# TG 22:6_40:5

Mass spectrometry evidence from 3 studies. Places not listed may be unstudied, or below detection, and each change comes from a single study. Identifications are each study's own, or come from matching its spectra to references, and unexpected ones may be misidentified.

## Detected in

  liver (Mus musculus)	1 study
  liver tumor (Mus musculus)	1 study
  pancreatic tumor cancer cells (Mus musculus)	1 study

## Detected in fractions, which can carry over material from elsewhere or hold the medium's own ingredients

  SH-SY5Y cells, endolysosomes (Homo sapiens)	1 study

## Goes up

  high fat diet vs control diet, both PBS injected, in liver of adult male C57BL/6N mice: 12-fold (n=4)
  tumor vs adjacent liver, high fat diet with diethylnitrosamine, in hepatocellular carcinoma tumor tissue of adult male C57BL/6N mice vs liver of adult male C57BL/6N mice: 4.6-fold (n=4)